== Proteins in occipital artery biopsies from younger migraine patients (rows 1–262 of 4193) ==

Segments of the occipital artery were removed during surgery for occipital migraine, which targets extracranial vessels thought to contribute to localized, throbbing pain. Each biopsy was digested with a collagenase-based enzyme mix, and the recovered material was lysed and analysed. Patients were divided by age, and this page covers the younger group.

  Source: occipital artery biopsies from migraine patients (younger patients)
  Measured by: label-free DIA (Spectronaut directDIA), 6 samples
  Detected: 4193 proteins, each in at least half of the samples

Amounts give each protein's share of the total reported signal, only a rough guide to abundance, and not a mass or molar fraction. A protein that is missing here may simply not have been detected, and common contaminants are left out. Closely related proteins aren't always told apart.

ACTB (Actin, cytoplasmic 1): 6.1%; COL6A2 (Collagen alpha-2(VI) chain): 3.4%; COL6A1 (Collagen alpha-1(VI) chain): 3.4%; HBB (Hemoglobin subunit beta): 3.1%; COL6A3 (Collagen alpha-3(VI) chain): 2.9%; HBA1 (Hemoglobin subunit alpha): 2.9%; ATP5F1A (ATP synthase F(1) complex subunit alpha, mitochondrial): 1.8%; ACTN1 (Alpha-actinin-1): 1.2%; H2AC11/H2AC7/H2AC20/… (Histone H2A type 1): 1.2%; ANXA2 (Annexin A2): 1.1%.
FLNA (Filamin-A): 0.98%; MYL6 (Myosin light polypeptide 6): 0.93%; FGG (Fibrinogen gamma chain): 0.89%; SLC25A4 (ADP/ATP translocase 1): 0.88%; SLC4A1 (Band 3 anion transport protein): 0.83%; IDH2 (Isocitrate dehydrogenase [NADP], mitochondrial): 0.8%; ATP5F1B (ATP synthase F(1) complex subunit beta, mitochondrial): 0.79%; H2BC11/H2BC17/H2BC3/… (Histone H2B type 1-J): 0.67%; MYL9 (Myosin regulatory light polypeptide 9): 0.64%; ALB (Albumin): 0.6%.
AOC3 (Amine oxidase [copper-containing] 3): 0.6%; FGB (Fibrinogen beta chain): 0.59%; MYH11 (Myosin-11): 0.56%; MYL12B (Myosin regulatory light chain 12B): 0.53%; ACTBL2 (Beta-actin-like protein 2): 0.52%; ANXA5 (Annexin A5): 0.51%; MYH9 (Myosin-9): 0.5%; FGA (Fibrinogen alpha chain): 0.48%; VDAC2 (Non-selective voltage-gated ion channel VDAC2): 0.47%; ITGA2B (Integrin alpha-IIb): 0.45%.
HSPE1 (10 kDa heat shock protein, mitochondrial): 0.44%; FBN1 (Fibrillin-1): 0.39%; HADH (Hydroxyacyl-coenzyme A dehydrogenase, mitochondrial): 0.39%; PRDX3 (Thioredoxin-dependent peroxide reductase, mitochondrial): 0.39%; LAMB2 (Laminin subunit beta-2): 0.38%; MPO (Myeloperoxidase): 0.37%; ANXA6 (Annexin A6): 0.37%; H4C1 (Histone H4): 0.36%; DLST (Dihydrolipoyllysine-residue succinyltransferase component of 2-oxoglutarate dehydrogenase complex, mitochondrial): 0.35%; TPM1 (Tropomyosin 1 (Alpha), isoform CRA_f): 0.34%.
ITGB1 (Integrin beta-1): 0.33%; ALDH2 (Aldehyde dehydrogenase, mitochondrial): 0.33%; TPM2 (Tropomyosin beta chain): 0.32%; YWHAZ (14-3-3 protein zeta/delta): 0.31%; RAP1B (Ras-related protein Rap-1b): 0.31%; ATP5PD (ATP synthase peripheral stalk subunit d, mitochondrial): 0.31%; LAMC1 (Laminin subunit gamma-1): 0.3%; GOT2 (Aspartate aminotransferase, mitochondrial): 0.3%; HADHB (Trifunctional enzyme subunit beta, mitochondrial): 0.3%; PHB2 (Prohibitin-2): 0.29%.
APCS (Serum amyloid P-component): 0.28%; PHB1 (Prohibitin 1): 0.28%; MDH2 (Malate dehydrogenase, mitochondrial): 0.27%; HSP90B1 (Endoplasmin): 0.26%; SDHB (Succinate dehydrogenase [ubiquinone] iron-sulfur subunit, mitochondrial): 0.25%; ATP5PO (ATP synthase peripheral stalk subunit OSCP, mitochondrial): 0.25%; IGHG1 (Immunoglobulin heavy constant gamma 1): 0.25%; TPM4 (Tropomyosin alpha-4 chain): 0.25%; HADHA (Trifunctional enzyme subunit alpha, mitochondrial): 0.25%; VCL (Vinculin): 0.24%.
COX4I1 (Cytochrome c oxidase subunit 4 isoform 1, mitochondrial): 0.24%; TLN1 (Talin-1): 0.24%; TUBB4B (Tubulin beta-4B chain): 0.23%; ATP5MK (ATP synthase F(0) complex subunit k, mitochondrial): 0.23%; TAGLN (Transgelin): 0.23%; LAMA5 (Laminin subunit alpha-5): 0.22%; TUBA1B (Tubulin alpha-1B chain): 0.22%; ACAT1 (Acetyl-CoA acetyltransferase, mitochondrial): 0.22%; GSN (Gelsolin): 0.21%; CAV1 (Caveolin-1): 0.21%.
CS (Citrate synthase, mitochondrial): 0.21%; VDAC1 (Non-selective voltage-gated ion channel VDAC1): 0.21%; TUFM (Elongation factor Tu, mitochondrial): 0.2%; ATP5F1C (ATP synthase F(1) complex subunit gamma, mitochondrial): 0.2%; ACO2 (Aconitate hydratase, mitochondrial): 0.2%; HSPA9 (Stress-70 protein, mitochondrial): 0.19%; MFGE8 (Lactadherin): 0.19%; ITGB3 (Integrin beta-3): 0.19%; CPA3 (Mast cell carboxypeptidase A): 0.18%; SLC2A1 (Solute carrier family 2, facilitated glucose transporter member 1): 0.18%.
PFN1 (Profilin-1): 0.18%; ALDH1B1 (Aldehyde dehydrogenase X, mitochondrial): 0.18%; SLC25A12 (Electrogenic aspartate/glutamate antiporter SLC25A12, mitochondrial): 0.17%; APOA1 (Apolipoprotein A-I): 0.17%; VIM (Vimentin): 0.16%; ATP5MG (ATP synthase F(0) complex subunit g, mitochondrial): 0.16%; GAPDH (Glyceraldehyde-3-phosphate dehydrogenase): 0.16%; ALDH4A1 (Delta-1-pyrroline-5-carboxylate dehydrogenase, mitochondrial): 0.16%; ITGA1 (Integrin alpha-1): 0.15%; CYB5R3 (NADH-cytochrome b5 reductase 3): 0.15%.
VDAC3 (Non-selective voltage-gated ion channel VDAC3): 0.15%; MAOB (Amine oxidase [flavin-containing] B): 0.15%; NNT (NAD(P) transhydrogenase, mitochondrial): 0.15%; P4HB (Protein disulfide-isomerase): 0.15%; OGDH (2-oxoglutarate dehydrogenase complex component E1): 0.14%; AK3 (GTP:AMP phosphotransferase AK3, mitochondrial): 0.14%; SOD2 (Superoxide dismutase [Mn], mitochondrial): 0.14%; VTN (Vitronectin): 0.14%; ANXA1 (Annexin A1): 0.14%; BCAM (Basal cell adhesion molecule): 0.14%.
SLC25A6 (ADP/ATP translocase 3): 0.13%; ACADM (Medium-chain specific acyl-CoA dehydrogenase, mitochondrial): 0.13%; ENTPD1 (Ectonucleoside triphosphate diphosphohydrolase 1): 0.13%; SPTB (Spectrin beta chain, erythrocytic): 0.13%; MAOA (Amine oxidase [flavin-containing] A): 0.13%; PKM (Pyruvate kinase PKM): 0.13%; PDHB (Pyruvate dehydrogenase E1 component subunit beta, mitochondrial): 0.13%; CAVIN1 (Caveolae-associated protein 1): 0.12%; RDX (Radixin): 0.12%; CA1 (Carbonic anhydrase 1): 0.12%.
PRDX6 (Peroxiredoxin-6): 0.12%; A0A8I5KW61 (C-X-C motif chemokine): 0.12%; PDIA6 (Protein disulfide-isomerase A6): 0.12%; TMEM109 (Voltage-gated monoatomic cation channel TMEM109): 0.12%; NDUFB4 (NADH dehydrogenase [ubiquinone] 1 beta subcomplex subunit 4): 0.12%; ANXA4 (Annexin A4): 0.11%; COX6C (Cytochrome c oxidase subunit 6C): 0.11%; TNC (Tenascin): 0.11%; UQCRFS1 (Cytochrome b-c1 complex subunit Rieske, mitochondrial): 0.11%; UQCRC2 (Cytochrome b-c1 complex subunit 2, mitochondrial): 0.11%.
HSPA5 (Endoplasmic reticulum chaperone BiP): 0.11%; CTSG (Cathepsin G): 0.11%; PPIA (Peptidyl-prolyl cis-trans isomerase A): 0.11%; UQCRC1 (Cytochrome b-c1 complex subunit 1, mitochondrial): 0.11%; FH (Fumarate hydratase, mitochondrial): 0.11%; DECR1 (2,4-dienoyl-CoA reductase [(3E)-enoyl-CoA-producing], mitochondrial): 0.11%; SDHA (Succinate dehydrogenase [ubiquinone] flavoprotein subunit, mitochondrial): 0.11%; HSPB1 (Heat shock protein beta-1): 0.11%; PDIA3 (Protein disulfide-isomerase): 0.11%; SQOR (Sulfide:quinone oxidoreductase, mitochondrial): 0.11%.
BANF1 (Barrier-to-autointegration factor): 0.11%; UQCRB (Cytochrome b-c1 complex subunit 7): 0.1%; NID1 (Nidogen-1): 0.099%; COX7A2 (Cytochrome c oxidase subunit 7A2, mitochondrial): 0.098%; NDUFV1 (NADH dehydrogenase [ubiquinone] flavoprotein 1, mitochondrial): 0.098%; MCAM (Cell surface glycoprotein MUC18): 0.098%; ACADVL (Very long-chain specific acyl-CoA dehydrogenase, mitochondrial): 0.098%; LTF (Lactotransferrin): 0.098%; GLUD1 (Glutamate dehydrogenase 1, mitochondrial): 0.096%; ETFB (Electron transfer flavoprotein subunit beta): 0.096%.
HSPG2 (Basement membrane-specific heparan sulfate proteoglycan core protein): 0.096%; PRDX1 (Peroxiredoxin-1): 0.095%; IMMT (MICOS complex subunit MIC60): 0.094%; S100A10 (Protein S100-A10): 0.091%; RPN1 (Dolichyl-diphosphooligosaccharide--protein glycosyltransferase subunit 1): 0.09%; WDR1 (WD repeat-containing protein 1): 0.089%; CANX (Calnexin): 0.087%; ATP5PB (ATP synthase peripheral stalk subunit b, mitochondrial): 0.087%; GPD2 (Glycerol-3-phosphate dehydrogenase, mitochondrial): 0.085%; GNB2 (Guanine nucleotide-binding protein G(I)/G(S)/G(T) subunit beta-2): 0.085%.
TTC34 (Tetratricopeptide repeat protein 34): 0.085%; TJP2 (Tight junction protein 2): 0.085%; DCXR (L-xylulose reductase): 0.084%; ECH1 (Delta(3,5)-Delta(2,4)-dienoyl-CoA isomerase, mitochondrial): 0.084%; APOC1 (Apolipoprotein C-I): 0.084%; NDUFV2 (NADH dehydrogenase [ubiquinone] flavoprotein 2, mitochondrial): 0.084%; PRELP (Prolargin): 0.081%; RRAS (Ras-related protein R-Ras): 0.081%; AK2 (Adenylate kinase 2, mitochondrial): 0.081%; PLIN2 (Perilipin-2): 0.081%.
B4DV12 (Polyubiquitin-B): 0.08%; COX5B (Cytochrome c oxidase subunit 5B, mitochondrial): 0.08%; TST (Thiosulfate sulfurtransferase): 0.079%; HSPD1 (60 kDa heat shock protein, mitochondrial): 0.078%; CLTC (Clathrin heavy chain 1): 0.078%; NIPSNAP3A (Protein NipSnap homolog 3A): 0.078%; NDUFB11 (NADH dehydrogenase [ubiquinone] 1 beta subcomplex subunit 11, mitochondrial): 0.077%; ANXA11 (Annexin A11): 0.076%; PRDX5 (Peroxiredoxin-5, mitochondrial): 0.076%; H2BC12/H2BC5/H2BC4/… (Histone H2B type 1-K): 0.076%.
A2M (Alpha-2-macroglobulin): 0.075%; NDUFS8 (NADH dehydrogenase [ubiquinone] iron-sulfur protein 8, mitochondrial): 0.073%; GP1BB (Platelet glycoprotein Ib beta chain): 0.072%; NDUFS1 (NADH-ubiquinone oxidoreductase 75 kDa subunit, mitochondrial): 0.072%; AMBP (Protein AMBP): 0.071%; PDHA1 (Pyruvate dehydrogenase E1 component subunit alpha, somatic form, mitochondrial): 0.07%; TF (Serotransferrin): 0.07%; STOM (Stomatin): 0.069%; ATP5F1D (ATP synthase F(1) complex subunit delta, mitochondrial): 0.069%; SPTA1 (Spectrin alpha chain, erythrocytic 1): 0.067%.
PGRMC1 (Membrane-associated progesterone receptor component 1): 0.066%; DLAT (Dihydrolipoyllysine-residue acetyltransferase component of pyruvate dehydrogenase complex, mitochondrial): 0.066%; CYCS (Cytochrome c): 0.066%; SSBP1 (Single-stranded DNA-binding protein, mitochondrial): 0.066%; AK4 (Adenylate kinase 4, mitochondrial): 0.065%; NDUFA2 (NADH dehydrogenase [ubiquinone] 1 alpha subcomplex subunit 2): 0.064%; TPM3 (Tropomyosin alpha-3 chain): 0.063%; SPTAN1 (Spectrin alpha chain, non-erythrocytic 1): 0.063%; EPB42 (Protein 4.2): 0.063%; LAMP1 (Lysosome-associated membrane glycoprotein 1): 0.063%.
PRKCSH (Glucosidase 2 subunit beta): 0.062%; CYC1 (Cytochrome c1, heme protein, mitochondrial): 0.061%; IARS2 (Isoleucine--tRNA ligase, mitochondrial): 0.061%; ATP1A1 (Sodium/potassium-transporting ATPase subunit alpha-1): 0.061%; OGN (Mimecan): 0.06%; ACADS (Short-chain specific acyl-CoA dehydrogenase, mitochondrial): 0.059%; TGFBI (Transforming growth factor-beta-induced protein ig-h3): 0.058%; SERPINA1 (Alpha-1-antitrypsin): 0.058%; MACROH2A1 (Core histone macro-H2A.1): 0.058%; ACAA2 (3-ketoacyl-CoA thiolase, mitochondrial): 0.057%.
MYADM (Myeloid-associated differentiation marker): 0.057%; NDUFA5 (NADH dehydrogenase [ubiquinone] 1 alpha subcomplex subunit 5): 0.057%; APOD (Apolipoprotein D): 0.056%; COL18A1 (Collagen alpha-1(XVIII) chain): 0.056%; SAMM50 (Sorting and assembly machinery component 50 homolog): 0.056%; CKB (Creatine kinase B-type): 0.056%; TINAGL1 (Tubulointerstitial nephritis antigen-like): 0.055%; TMED9 (Transmembrane emp24 domain-containing protein 9): 0.055%; COL4A2 (Collagen alpha-2(IV) chain): 0.054%; NDUFS3 (NADH dehydrogenase [ubiquinone] iron-sulfur protein 3, mitochondrial): 0.054%.
TBXAS1 (Thromboxane-A synthase): 0.054%; APOOL (MICOS complex subunit MIC27): 0.053%; PPA2 (Inorganic pyrophosphatase 2, mitochondrial): 0.053%; ERP29 (Endoplasmic reticulum resident protein 29): 0.052%; ACOT1 (Acyl-coenzyme A thioesterase 1): 0.052%; ATP2A2 (Sarcoplasmic/endoplasmic reticulum calcium ATPase 2): 0.052%; CA2 (Carbonic anhydrase 2): 0.052%; HSP90AA1 (Heat shock protein HSP 90-alpha): 0.051%; ITGA7 (Integrin alpha-7): 0.051%; NDUFS7 (NADH dehydrogenase [ubiquinone] iron-sulfur protein 7, mitochondrial): 0.051%.
IDH3A (Isocitrate dehydrogenase [NAD] subunit alpha, mitochondrial): 0.051%; MYO1C (Unconventional myosin-Ic): 0.05%; ALDH6A1 (Methylmalonate-semialdehyde/malonate-semialdehyde dehydrogenase [acylating], mitochondrial): 0.05%; EPB41 (Protein 4.1): 0.049%; RAB11B (Ras-related protein Rab-11B): 0.049%; LDHB (L-lactate dehydrogenase B chain): 0.048%; SLC25A24 (Mitochondrial adenyl nucleotide antiporter SLC25A24): 0.048%; ACTN4 (Alpha-actinin-4): 0.048%; RHCE (Blood group Rh(CE) polypeptide): 0.048%; NDUFA13 (NADH dehydrogenase [ubiquinone] 1 alpha subcomplex subunit 13): 0.048%.
HSPA8 (Heat shock cognate 71 kDa protein): 0.047%; CISD1 (CDGSH iron-sulfur domain-containing protein 1): 0.047%; EPHX1 (Epoxide hydrolase 1): 0.047%; CD63 (CD63 antigen): 0.047%; ANK1 (Ankyrin-1): 0.047%; PGRMC2 (Membrane-associated progesterone receptor component 2): 0.046%; GANAB (Neutral alpha-glucosidase AB): 0.046%; GNAS (Guanine nucleotide-binding protein G(s) subunit alpha isoforms short): 0.046%; ANXA7 (Annexin A7): 0.046%; FLOT2 (Flotillin-2): 0.046%.
PPIB (Peptidyl-prolyl cis-trans isomerase B): 0.045%; CAMP (Cathelicidin antimicrobial peptide): 0.045%; FERMT3 (Fermitin family homolog 3): 0.045%; NDUFB9 (NADH dehydrogenase [ubiquinone] 1 beta subcomplex subunit 9): 0.045%; AFG3L2 (Mitochondrial inner membrane m-AAA protease component AFG3L2): 0.045%; ARPC4 (Actin-related protein 2/3 complex subunit 4): 0.045%; IGHM (Immunoglobulin heavy constant mu): 0.045%; CAV2 (Caveolin-2): 0.045%; MPZ (Myelin protein P0): 0.045%; CRYAB (Alpha-crystallin B chain): 0.044%.
SPTBN1 (Spectrin beta chain, non-erythrocytic 1): 0.044%; ITGAV (Integrin alpha-V): 0.044%; TLN2 (Talin-2): 0.044%; SLC44A2 (Choline transporter-like protein 2): 0.044%; JAM3 (Junctional adhesion molecule C): 0.044%; SUCLA2 (Succinate--CoA ligase [ADP-forming] subunit beta, mitochondrial): 0.043%; POTEF (POTE ankyrin domain family member F): 0.043%; APMAP (Adipocyte plasma membrane-associated protein): 0.043%; NDUFB10 (NADH dehydrogenase [ubiquinone] 1 beta subcomplex subunit 10): 0.043%; S100A9 (Protein S100-A9): 0.043%.
MFAP4 (Microfibril-associated glycoprotein 4): 0.042%; NDUFA9 (NADH dehydrogenase [ubiquinone] 1 alpha subcomplex subunit 9, mitochondrial): 0.042%.

Extracellular matrix (collagen VI, fibrillin-1, laminins) and smooth-muscle proteins such as myosin-11 mark the vessel wall, and there are abundant mitochondrial enzymes. Blood is well represented: hemoglobin, band 3, all three fibrinogen chains, the platelet integrin alpha-IIb and the neutrophil enzyme myeloperoxidase.